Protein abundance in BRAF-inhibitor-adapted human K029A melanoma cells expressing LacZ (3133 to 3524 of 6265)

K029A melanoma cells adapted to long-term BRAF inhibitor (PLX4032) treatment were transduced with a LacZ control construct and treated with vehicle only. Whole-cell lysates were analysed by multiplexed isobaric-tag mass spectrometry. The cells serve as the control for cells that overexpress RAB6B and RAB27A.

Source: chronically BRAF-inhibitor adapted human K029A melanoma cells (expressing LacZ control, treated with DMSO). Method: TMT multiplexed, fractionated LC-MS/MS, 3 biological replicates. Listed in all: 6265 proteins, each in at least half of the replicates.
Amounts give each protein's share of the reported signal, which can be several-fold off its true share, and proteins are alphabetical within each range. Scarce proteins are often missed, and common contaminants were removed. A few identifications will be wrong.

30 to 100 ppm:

AAR2
AARS2
ACOT9
ACSF3
ACY1
ADI1
ADPGK
AFF4
AK6
ALDH3A2
ALG1
ANAPC7
ANKIB1
ANKRD30A
ANXA11
AP4M1
APIP
ARF6
ARIH2
ARL14EP
ARL2
ASPM
ATF7
ATG9A
ATP6V0D1
ATRIP
AVEN
B3GAT3
BAG2
BANF1
BDH2
BICD1
BIRC5
BLZF1
BRIX1
C19orf70
C1orf198
C2CD2L
C2CD5
C5orf24
CADM4
CALCOCO1
CALCOCO2
CAPN5
CARM1
CARMIL1
CASP8
CBLL1
CBR3
CCDC102A
CCDC25
CCDC43
CCDC6
CCDC90B
CCDC91
CCNA2
CCPG1
CCZ1
CDC37L1
CDC40
CDK13
CENPH
CEP41
CEP97
CFAP298
CHD1L
CHPT1
CHTF18
CIAO1
CLPTM1
CNOT10
COASY
COG7
COG8
COMMD3-BMI1
CORO1B
CRTC1
CRYZL1
CT45A2
CTNNAL1
CTU1
CYFIP1
DAPK3
DAXX
DDAH2
DDX59
DERL1
DGAT1
DHRS4
DHRS7B
DHX32
DHX34
DHX40
DICER1
DMXL2
DNAAF10
DNAJC25
DPH5
DPM1
DUSP12
E7ENX8, ABC-type antigen peptide transporter
EDC3
EDRF1
EIF3F
EIF3H
EIF3M
EMC4
EMD
ENAH
ERLIN2
ERRFI1
ETV4
EXOC6
EXOC8
EXOSC1
FADS1
FAM107B
FAM118B
FAM50A
FAM76B
FAM98A
FAM98B
FBXO21
FERMT1
FHL2
FHL3
FKBP9
FLYWCH2
FNBP4
FSAF1
FYCO1
GADD45GIP1
GALK1
GALNT7
GBA1
GCSH
GEMIN6
GID8
GINS4
GIPC1
GMDS
GNPAT
GOLIM4
GORAB
GOSR2
GPALPP1
GPAT4
GPATCH1
GPN1
GRWD1
GSDMD
GUF1
GYG1
HAUS3
HAUS5
HEATR6
HEBP1
HECTD3
HERC4
HINT2
HLA-A
HLA-B
HLA-DPB1
HMG20B
HS2ST1
HSD17B11
IFT74
IL1RAP
INO80C
INPPL1
IPO8
ITPK1
JMJD1C
JMJD6
JPT1
KDM2B
KDM4C
KDM6A
KDR
KIAA2013
KRIT1
L1RE1
LLGL1
LRP8
LRRC8D
LZIC
LZTR1
M6PR
MACO1
MAP1S
MED14
MED31
MINK1
MIOS
MIS18BP1
MKRN1
MLEC
MMS22L
MORC2
MPHOSPH8
MRPL19
MRPL20
MRPL39
MRPL40
MRPS15
MRPS22
MRPS23
MTM1
MTRF1L
MTX2
NAA40
NCAPH2
NCK1
NCOA6
NCOA7
NDUFA10
NDUFA12
NDUFS4
NDUFS5
NEDD1
NEDD4
NFS1
NIP7
NKTR
NLN
NPC2
NR4A1
NRAS
NSA2
NSMCE2
NUDT16L1
ORC2
OSTM1
OTULIN
PABPN1
PAK4
PANK1
PANK3
PARP14
PARS2
PATL1
PCF11
PDZD8
PEX1
PEX3
PHC2
PHF2
PHLDA1
PI4KB
PIGT
PIK3C2A
PIK3R2
PLPBP
PLXNA1
POLB
POLDIP2
POLR1B
POLR2M
POM121C
PPM1F
PPP1R21
PPP1R9B
PRNP
PRORP
PRUNE1
PSMA4
PTGES2
PTGFRN
PTGR1
PTPRF
PTS
PURB
PUS1
PYCR3
QTRT2
RAB11FIP1
RAB11FIP5
RAB6B
RAC1
RALB
RGPD5
RHOT1
RIOX1
RNF13
RNF2
RNF220
RPP40
RPS19
RRN3
RRP8
RSBN1L
SCAMP2
SDHB
SEC24A
SENP1
SEPTIN11
SERPINA3
SFXN2
SH3GLB1
SIN3B
SLC12A4
SLC16A7
SLC26A2
SLC38A1
SLC4A1
SLC6A15
SLFN11
SMAD4
SMG6
SMG7
SNRPA
SNRPD1
SNX24
SNX8
SOD2
SP100
SPAG5
SPG7
SPTLC2
SRA1
SRBD1
SRFBP1
SSNA1
SSR1
STAMBPL1
STAT6
STK3
STX18
SUDS3
SUSD2
SYPL1
TAB1
TAOK3
TARBP2
TBCC
TBL1X
TBRG4
TCF20
TENT4B
TEX264
TFPI2
TIMM17A
TMX4
TNIP1
TNRC6A
TRIM25
TRIP6
TRMT2A
TRMT61A
TSG101
TSPAN14
TUT4
TWNK
TXN
TXNRD2
UBIAD1
UBQLN1
UBQLN4
UBXN4
UBXN6
USE1
USP1
USP13
USP3
USP4
VEZF1
VPS26B
VPS35L
VPS37B
VPS50
VPS52
VRK2
VSNL1
WDR18
WDR41
WDR47
WDR5
WFS1
XRCC4
XYLB
YME1L1
YRDC
ZC3H13
ZKSCAN1
ZMYM4
ZNF148
ZNF384
ZNF512
ZNF532
ZNF668
ZNHIT3
ZYG11B